Cation channel sperm-associated auxiliary subunit gamma (CATSPERG) in Homo sapiens

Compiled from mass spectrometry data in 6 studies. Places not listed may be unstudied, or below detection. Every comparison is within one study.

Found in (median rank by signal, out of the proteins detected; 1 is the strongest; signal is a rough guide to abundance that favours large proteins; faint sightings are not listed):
• sperm; #2600 of 5000 (4 studies, 1900 to 3400)
• CD4+ T cells; #4800 of 7700 (1 study)

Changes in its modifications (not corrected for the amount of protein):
• Y507 phosphotyrosine (Q6ZRH7): BTK L528W vs wild-type BTK, both DMSO-treated, in human TMD8 lymphoma cells expressing BTK: 1.6× higher (n=2)
• Y507 phosphotyrosine (Q6ZRH7): pirtobrutinib vs DMSO in wild-type BTK cells, in human TMD8 lymphoma cells expressing BTK: 1.8× higher (n=2)
• Y507 phosphotyrosine (Q6ZRH7): pirtobrutinib vs DMSO in BTK L528W cells, in human TMD8 lymphoma cells expressing BTK: 1.4× higher (n=3)